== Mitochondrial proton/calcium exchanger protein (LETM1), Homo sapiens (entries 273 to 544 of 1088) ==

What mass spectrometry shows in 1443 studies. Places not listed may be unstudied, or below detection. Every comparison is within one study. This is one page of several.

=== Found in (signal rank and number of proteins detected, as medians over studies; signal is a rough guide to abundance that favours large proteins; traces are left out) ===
- Huh1 cells [rank 890 of 5900 (2 studies, 560 to 1200)]
- parietal cortex [rank 710 of 3700 (1 study)]
- OCI-AML3 cells [rank 770 of 4300 (3 studies, 500 to 1100)]
- dermal microvascular endothelial cells [rank 950 of 6700 (2 studies, 320 to 1600)]
- hTERT RPE-1 cells [rank 990 of 7100 (3 studies, 550 to 2400)]
- pancreatic neuroendocrine neoplasm [rank 980 of 7000 (1 study)]
- peripheral blood leukemia cells [rank 880 of 5600 (3 studies, 820 to 940)]
- HFFF-TERT fibroblasts [rank 980 of 6900 (2 studies, 700 to 1300)]
- C-28/I2 cells [rank 730 of 3800 (1 study)]
- A549 cells [rank 930 of 6200 (31 studies, middle half 670 to 1100)]
- SK-N-BE(2) cells (Homo sapiens with Human alphaherpesvirus 3) [rank 890 of 5600 (1 study)]
- cancer-associated fibroblasts [rank 970 of 6700 (2 studies, 560 to 1400)]
- mesenchymal stem cells [rank 820 of 4800 (4 studies, 740 to 2000)]
- gingival fibroblasts (Homo sapiens with Human alphaherpesvirus 1) [rank 860 of 5200 (1 study)]
- iPSC-derived cortical neurons [rank 880 of 5500 (2 studies, 270 to 1500)]
- SK-MEL-147 cells [rank 1100 of 8000 (1 study)]
- RPMI-8226 cells [rank 840 of 4900 (3 studies, 710 to 1200)]
- Calu-3 cells (Homo sapiens with Severe acute respiratory syndrome coronavirus 2) [rank 1000 of 7400 (4 studies, 740 to 1700)]
- SeAx cells [rank 710 of 3500 (1 study)]
- SKOV3-IP1 cells [rank 960 of 6300 (1 study)]
- CHLA-266 cells [rank 630 of 2700 (1 study)]
- HMy2.C1R cells [rank 1100 of 7700 (1 study)]
- Ewing sarcoma cells [rank 1000 of 7300 (1 study)]
- HEK293 cells [rank 900 of 5500 (50 studies, middle half 620 to 1100)]
- limbal epithelial stem cells [rank 780 of 4100 (1 study)]
- HT-1080 cells [rank 860 of 5000 (5 studies, 260 to 1900)]
- HL-60 cells [rank 890 of 5400 (5 studies, 390 to 2200)]
- bronchial epithelial cells [rank 740 of 3700 (3 studies, 320 to 890)]
- embryonic stem cells [rank 1000 of 7100 (6 studies, 890 to 1800)]
- HepG2 cells [rank 930 of 5800 (21 studies, middle half 660 to 1200)]
- T24 cells [rank 920 of 5700 (3 studies, 280 to 1500)]
- A375R cells [rank 920 of 5600 (1 study)]
- LNCaP AI cells [rank 1000 of 6700 (1 study)]
- bronchial epithelial cells (Homo sapiens with Severe acute respiratory syndrome coronavirus 2) [rank 900 of 5400 (1 study)]
- MCF7-TR cells [rank 690 of 3100 (1 study)]
- giant cell tumor of bone cells [rank 1000 of 7000 (1 study)]
- MKN cells [rank 580 of 2200 (1 study)]
- BLM cells [rank 1100 of 7700 (1 study)]
- iPSC-derived neurons [rank 1000 of 6800 (6 studies, 770 to 1800)]
- bronchial epithelial cells (Homo sapiens with Severe acute respiratory syndrome-related coronavirus) [rank 910 of 5400 (1 study)]
- Merkel cell carcinoma xenograft tumor (Homo sapiens with Mus musculus) [rank 1300 of 11000 (1 study)]
- iPSC-derived cardiomyocytes [rank 840 of 4600 (8 studies, middle half 760 to 1300)]
- iPSC-derived astrocytes (Homo sapiens with JC polyomavirus) [rank 1100 of 7600 (1 study)]
- SK-MEL-28 cells [rank 1000 of 7000 (2 studies, 960 to 1100)]
- bone marrow stromal stem cells [rank 760 of 3700 (1 study)]
- kidney [rank 690 of 3100 (8 studies, middle half 580 to 1100)]
- HAP1 cells [rank 1000 of 7000 (12 studies, middle half 700 to 1200)]
- stem cell-derived cardiomyocyte aggregates [rank 790 of 4000 (1 study)]
- thymus [rank 690 of 3100 (1 study)]
- skin-derived mast cells [rank 800 of 4100 (1 study)]
- OECM-1 cells [rank 1000 of 6700 (1 study)]
- HUVEC-CS cells [rank 970 of 5900 (1 study)]
- HUVEC [rank 980 of 6000 (7 studies, 400 to 1600)]
- CD4+CCR6+ T cells [rank 890 of 5000 (1 study)]
- fibroblasts [rank 950 of 5700 (6 studies, 500 to 1800)]
- Huh-7 Lunet cells [rank 660 of 2700 (1 study)]
- heart [rank 660 of 2800 (5 studies, 310 to 1100)]
- HLE-B3 cells [rank 860 of 4600 (1 study)]
- esophagus [rank 670 of 2800 (6 studies, 380 to 1500)]
- granulosa cells [rank 800 of 4000 (4 studies, 540 to 1300)]
- intestinal epithelial cell monolayers [rank 940 of 5500 (1 study)]
- induced neurons [rank 970 of 5900 (5 studies, 890 to 1400)]
- NCI-H660 cells [rank 1200 of 9500 (1 study)]
- lung adenocarcinoma cells [rank 1100 of 7100 (2 studies, 790 to 1400)]
- Jurkat cells [rank 980 of 5900 (18 studies, middle half 810 to 1500)]
- N/TERT keratinocytes [rank 870 of 4700 (1 study)]
- endothelial colony forming cells [rank 1200 of 8300 (1 study)]
- OVCAR-3 cells [rank 1100 of 7300 (3 studies, 820 to 1200)]
- NT2 cells [rank 1000 of 6100 (2 studies, 610 to 1400)]
- induced hepatocytes [rank 980 of 5900 (1 study)]
- cultured adipocytes [rank 990 of 6000 (1 study)]
- 22Rv1 cells [rank 910 of 5100 (9 studies, middle half 550 to 1200)]
- lymphoma cell lines [rank 1200 of 9100 (1 study)]
- bone marrow mesenchymal stromal cells [rank 900 of 4800 (2 studies, 870 to 920)]
- SW620 cells [rank 1000 of 6500 (5 studies, 530 to 1400)]
- metastatic pancreatic ductal adenocarcinoma tumor [rank 1100 of 7000 (1 study)]
- synovial fibroblasts [rank 830 of 4100 (2 studies, 730 to 920)]
- AC16 cells [rank 1000 of 6500 (2 studies, 990 to 1100)]
- blood outgrowth endothelial cells [rank 1200 of 8300 (1 study)]
- hTERT-BJ-5ta fibroblasts [rank 630 of 2300 (1 study)]
- JSQ-3 cells [rank 740 of 3300 (1 study)]
- MV4-11 cells [rank 1000 of 6300 (6 studies, 600 to 1600)]
- aortic endothelial cells [rank 1000 of 6100 (2 studies, 680 to 1400)]
- RD cells [rank 1200 of 7700 (2 studies, 880 to 1400)]
- A549 cells (Homo sapiens with Severe acute respiratory syndrome coronavirus 2) [rank 840 of 4100 (4 studies, 570 to 1900)]
- Purkinje cells [rank 770 of 3400 (1 study)]
- 2-cell embryo [rank 1000 of 6100 (1 study)]
- HCT-15 cells [rank 1000 of 5900 (2 studies)]
- 451Lu cells [rank 830 of 4000 (1 study)]
- HK-2 cells [rank 900 of 4600 (2 studies, 870 to 920)]
- HaCaT cells (Homo sapiens with Human alphaherpesvirus 1) [rank 1000 of 5800 (1 study)]
- foreskin fibroblasts [rank 940 of 5100 (2 studies, 500 to 1400)]
- SW1710 cells [rank 660 of 2500 (1 study)]
- HK-2 cells (Homo sapiens with Severe acute respiratory syndrome coronavirus 2) [rank 870 of 4300 (1 study)]
- blastocyst [rank 1000 of 5800 (1 study)]
- coronary artery endothelial cells [rank 730 of 3100 (3 studies, 580 to 1400)]
- blood platelets [rank 800 of 3700 (2 studies, 670 to 930)]
- T47D cells [rank 810 of 3800 (7 studies, 160 to 1200)]
- pluripotent stem cells [rank 1000 of 5600 (1 study)]
- H460 cells [rank 920 of 4800 (2 studies, 420 to 1400)]
- T2 cells [rank 920 of 4700 (1 study)]
- HEK293T cells (Homo sapiens with Severe acute respiratory syndrome coronavirus 2) [rank 970 of 5200 (1 study)]
- PNT1A cells [rank 980 of 5300 (1 study)]
- MDA-MB-468 cells [rank 1000 of 5600 (5 studies, 260 to 1100)]
- occipital cortex [rank 830 of 3800 (1 study)]
- gingival epithelial cells [rank 450 of 1100 (1 study)]
- HPNE cells [rank 940 of 4900 (1 study)]
- H1975 cells [rank 740 of 3000 (1 study)]
- midbrain organoids [rank 890 of 4400 (2 studies, 830 to 950)]
- bone marrow mesenchymal stem cells [rank 1000 of 5500 (2 studies, 950 to 1100)]
- bone marrow reticulocytes [rank 560 of 1700 (1 study)]
- jejunal enteroids [rank 1100 of 6700 (1 study)]
- pancreatic tumor epithelium [rank 770 of 3200 (1 study)]
- keratinocytes [rank 870 of 4100 (6 studies, 490 to 1800)]
- iPSC-derived retinal pigment epithelium [rank 1200 of 7600 (1 study)]
- SK-N-SH cells [rank 790 of 3300 (1 study)]
- PC-3 cells [rank 1000 of 5800 (10 studies, middle half 860 to 1300)]
- cerebral organoids [rank 1000 of 5700 (8 studies, middle half 860 to 1200)]
- HEK293 Flp-In cells [rank 1300 of 8400 (1 study)]
- SNU-423 cells [rank 1100 of 6600 (1 study)]
- hESC-derived organoids [rank 1200 of 7200 (1 study)]
- HGEK-16 gingival keratinocytes [rank 760 of 3100 (1 study)]
- Tig120 fibroblasts [rank 810 of 3500 (1 study)]
- VM-Cub-1 cells [rank 680 of 2400 (1 study)]
- patient-derived tumoroids [rank 1100 of 6600 (1 study)]
- KM12 cells [rank 1000 of 5500 (2 studies, 350 to 1700)]
- NT2-D1 cells [rank 960 of 4800 (1 study)]
- breast tumor [rank 890 of 4100 (7 studies, 450 to 1600)]
- MDA-MB-436 cells [rank 560 of 1600 (1 study)]
- dentate gyrus [rank 970 of 4900 (1 study)]
- HEL cells [rank 1000 of 5500 (1 study)]
- JHOC-5 cells [rank 1200 of 6900 (2 studies, 930 to 1400)]
- DKFZ-BT40 cells [rank 1000 of 5600 (1 study)]
- OE19 cells [rank 790 of 3200 (1 study)]
- RMG-1 cells [rank 700 of 2500 (1 study)]
- patient-derived glioblastoma cells [rank 890 of 4100 (1 study)]
- MDA-MB-231 cells [rank 940 of 4500 (35 studies, middle half 690 to 1200)]
- trophectoderm stem cells [rank 770 of 3000 (1 study)]
- skeletal muscle myotubes [rank 820 of 3400 (2 studies, 440 to 1200)]
- monocyte-derived macrophages [rank 920 of 4300 (9 studies, middle half 770 to 1300)]
- SW48 cells [rank 820 of 3400 (1 study)]
- intestinal organoid monolayers (Homo sapiens with microbial community) [rank 1100 of 6300 (1 study)]
- SK-N-SH cells (Homo sapiens with West Nile virus) [rank 800 of 3200 (1 study)]
- umbilical vein endothelial cells [rank 910 of 4100 (6 studies, 730 to 1400)]
- SK-OV-3 cells [rank 940 of 4400 (4 studies, 520 to 1600)]
- KG-1 cells [rank 1100 of 6000 (1 study)]
- SK-N-SH cells (Homo sapiens with Japanese encephalitis virus) [rank 810 of 3200 (1 study)]
- iPSC-derived microglia [rank 990 of 4800 (4 studies, 470 to 1000)]
- BT-549 cells [rank 1200 of 7000 (3 studies, 1100 to 1700)]
- CD4+ T cells [rank 1300 of 7700 (3 studies, 430 to 1400)]
- HBEC3-KT cells [rank 980 of 4600 (1 study)]
- brain [rank 980 of 4700 (5 studies, 670 to 1600)]
- Panc-1 cells [rank 1100 of 5900 (7 studies, 340 to 2700)]
- QBI-293 cells [rank 1200 of 7000 (1 study)]
- leukemic stem/progenitor cells [rank 1300 of 7800 (1 study)]
- frontal cortex [rank 870 of 3700 (5 studies, 510 to 3800)]
- lung endothelial cells [rank 1300 of 8500 (1 study)]
- amniotic fluid cells [rank 750 of 2700 (1 study)]
- H441 cells [rank 1300 of 7600 (3 studies, 1000 to 1500)]
- PC-3 and PC-3M cells [rank 740 of 2600 (1 study)]
- pluripotent stem cell-derived neurons [rank 920 of 4100 (1 study)]
- HGEK-16 gingival keratinocytes (Homo sapiens with Aggregatibacter aphrophilus) [rank 840 of 3300 (1 study)]
- DLD-1 cells [rank 940 of 4200 (8 studies, middle half 760 to 1100)]
- germinal vesicle oocytes [rank 1100 of 6000 (1 study)]
- H4 neuroglioma cells [rank 860 of 3500 (1 study)]
- LNCaP-abl cells [rank 630 of 1900 (1 study)]
- liver endothelial cells [rank 1300 of 8400 (1 study)]
- SCaBER cells [rank 1100 of 5400 (1 study)]
- ileum [rank 870 of 3500 (1 study)]
- peripheral blood mononuclear cells [rank 1100 of 5900 (5 studies, 630 to 1600)]
- colorectal tumor [rank 930 of 4000 (5 studies, 640 to 1500)]
- cardiac endothelial cells [rank 1300 of 8400 (1 study)]
- SK-MEL-239 cells [rank 1000 of 4700 (1 study)]
- A549 cells (Homo sapiens with Influenza B virus) [rank 1100 of 5300 (1 study)]
- HGEK-16 gingival keratinocytes (Homo sapiens with Aggregatibacter aphrophilus with Aggregatibacter actinomycetemcomitans) [rank 850 of 3300 (1 study)]
- nasal mucosa [rank 930 of 4000 (1 study)]
- BT-474 cells [rank 1200 of 6100 (3 studies, 100 to 2400)]
- NCI-H1975 cells [rank 1100 of 5500 (2 studies, 1000 to 1200)]
- microglia [rank 1300 of 7200 (1 study)]
- iPSC-derived macrophages [rank 1000 of 4500 (4 studies, 700 to 2300)]
- ovarian tumor [rank 1300 of 7300 (3 studies, 1100 to 1600)]
- cerebellar cortex [rank 580 of 1500 (1 study)]
- HPB-ALL cells [rank 860 of 3200 (1 study)]
- bone marrow stromal cells [rank 800 of 2800 (2 studies, 780 to 820)]
- OMM2.5 cells [rank 880 of 3400 (1 study)]
- JeKo-1 cells [rank 1100 of 5500 (1 study)]
- coronary artery smooth muscle cells [rank 910 of 3600 (2 studies, 870 to 950)]
- Caco-2 cells [rank 1100 of 4900 (6 studies, 680 to 4700)]
- kidney endothelial cells [rank 1400 of 8500 (1 study)]
- UM-UC-3 cells [rank 980 of 4100 (2 studies, 900 to 1100)]
- craniopharyngioma [rank 920 of 3600 (1 study)]
- HaCaT cells [rank 960 of 3900 (7 studies, 700 to 1700)]
- iPSC-derived myoblasts [rank 1200 of 5700 (1 study)]
- ARPE-19 cells [rank 1200 of 6600 (2 studies, 480 to 2000)]
- pancreatic duct-like organoids [rank 1100 of 5200 (2 studies, 640 to 1600)]
- NCI-H2030 cells [rank 1200 of 5600 (2 studies, 740 to 1600)]
- HD-MB03 cells [rank 1000 of 4300 (2 studies, 970 to 1100)]
- MCF-7 cells [rank 1000 of 4400 (32 studies, middle half 670 to 1300)]
- colon mucosa [rank 950 of 3700 (4 studies, 640 to 1300)]
- THP-1 cells [rank 1000 of 4400 (19 studies, middle half 950 to 1200)]
- epidermal keratinocytes [rank 850 of 2900 (3 studies, 400 to 1100)]
- A1847 cells [rank 1000 of 4400 (1 study)]
- lung microvascular endothelial cells [rank 1100 of 4600 (1 study)]
- soleus muscle [rank 1100 of 4700 (2 studies, 920 to 1200)]
- naive pluripotent stem cells [rank 1000 of 4300 (1 study)]
- osteoblasts [rank 1300 of 7100 (1 study)]
- OVCAR-8 cells [rank 1200 of 6000 (3 studies, 270 to 1300)]
- iPSC-derived dopaminergic neurons [rank 1500 of 8800 (1 study)]
- LX-2 cells [rank 1400 of 7300 (2 studies, 770 to 2000)]
- brain endothelial cells [rank 1500 of 8500 (1 study)]
- HFE cells [rank 660 of 1700 (1 study)]
- OCI cells [rank 860 of 2900 (1 study)]
- HFF cells infected with parasites (Toxoplasma gondii with Homo sapiens) [rank 1000 of 4000 (1 study)]
- epithelial cells [rank 860 of 2900 (1 study)]
- olfactory neuroepithelial cells [rank 870 of 2900 (1 study)]
- tumor [rank 1300 of 6200 (1 study)]
- HSMM-C3 cells [rank 1000 of 4100 (1 study)]
- SU-DIPGXIII cells [rank 830 of 2600 (1 study)]
- CD34+ hematopoietic stem/progenitor cells [rank 1400 of 7000 (1 study)]
- dermal fibroblasts [rank 1200 of 5300 (10 studies, middle half 1000 to 1500)]
- induced pluripotent stem cells [rank 1400 of 7000 (20 studies, middle half 1100 to 1800)]
- THP-1 macrophages [rank 1100 of 4800 (9 studies, middle half 820 to 1600)]
- CaOV3 cells [rank 1200 of 5000 (1 study)]
- iPSC-derived midbrain dopaminergic neurons [rank 1300 of 6800 (2 studies, 810 to 1900)]
- Huh7 xenograft tumor (Homo sapiens with Mus musculus) [rank 1100 of 4400 (1 study)]
- COR-L24 cells [rank 1500 of 8500 (1 study)]
- OV81.2 cells [rank 1400 of 7200 (1 study)]
- thoracic aorta [rank 1400 of 6800 (1 study)]
- LM3 cells [rank 1200 of 5300 (1 study)]
- internal thoracic artery endothelial cells [rank 900 of 3000 (1 study)]
- A-498 cells [rank 1200 of 5300 (2 studies, 940 to 1500)]
- imBMEP-A cells [rank 970 of 3500 (1 study)]
- LM2 cells [rank 1400 of 7400 (1 study)]
- kidney organoids [rank 1000 of 3800 (2 studies, 930 to 1100)]
- U251 cells [rank 1200 of 5400 (3 studies, 950 to 2300)]
- HGEK-16 gingival keratinocytes (Homo sapiens with Aggregatibacter actinomycetemcomitans) [rank 950 of 3300 (1 study)]
- skin tumor [rank 1300 of 6500 (1 study)]
- 92-1 cells [rank 900 of 2900 (1 study)]
- CHME3 cells [rank 1000 of 3800 (1 study)]
- oocytes [rank 730 of 1900 (1 study)]
- mobilized peripheral blood CD34+ cells [rank 1500 of 8300 (1 study)]
- A549-ACE2 cells (Homo sapiens with Severe acute respiratory syndrome-related coronavirus) [rank 1300 of 5700 (1 study)]
- SCC13 cells [rank 1100 of 4400 (1 study)]
- cytotrophoblast progenitor cells [rank 900 of 2900 (1 study)]
- hepatocyte spheroids [rank 950 of 3200 (3 studies, 920 to 1300)]
- skin fibroblasts [rank 1100 of 4100 (9 studies, middle half 930 to 1200)]
- intermediate monocytes [rank 1100 of 4100 (1 study)]
- MM.1S cells [rank 1300 of 5900 (7 studies, 470 to 3000)]
- THP-1 cells (Homo sapiens with Mycobacterium marinum) [rank 940 of 3100 (1 study)]
- ES-2 cells [rank 1200 of 4800 (1 study)]
- glioblastoma cells [rank 1000 of 3600 (7 studies, 330 to 1100)]
- UMRC-2 cells [rank 840 of 2400 (1 study)]
- ovarian carcinoma [rank 1100 of 4400 (1 study)]
- B-ALL cells [rank 730 of 1800 (1 study)]
- substantia nigra [rank 970 of 3200 (4 studies, 410 to 1300)]
- LP-1 cells [rank 1500 of 8100 (1 study)]
- medulloblastoma tumor [rank 1600 of 8300 (1 study)]
- HEK293T cells (Homo sapiens with Human immunodeficiency virus 1) [rank 510 of 880 (1 study)]
- chronic lymphocytic leukemia cells [rank 1100 of 3800 (3 studies, 1000 to 1300)]
- thyroid gland [rank 1100 of 4000 (3 studies, 980 to 1800)]
- colon [rank 1100 of 4300 (8 studies, middle half 770 to 1400)]
- intrahepatic cholangiocarcinoma cell lines [rank 890 of 2700 (1 study)]
- LUHMES cells [rank 1200 of 4700 (2 studies, 1100 to 1200)]
- pancreatic stellate cells [rank 1100 of 4200 (1 study)]
- pancreatic ductal adenocarcinoma cells [rank 660 of 1400 (1 study)]
- sperm [rank 1000 of 3300 (8 studies, middle half 850 to 1100)]
- myocardium [rank 920 of 2800 (1 study)]
- breast [rank 1300 of 5900 (3 studies, 770 to 2000)]
- peripheral blood leukocytes [rank 1100 of 4100 (1 study)]
- SQ20B cells [rank 990 of 3200 (1 study)]
- AGS cells [rank 1300 of 5300 (3 studies, 980 to 1400)]
- right atrial appendage [rank 1100 of 3900 (1 study)]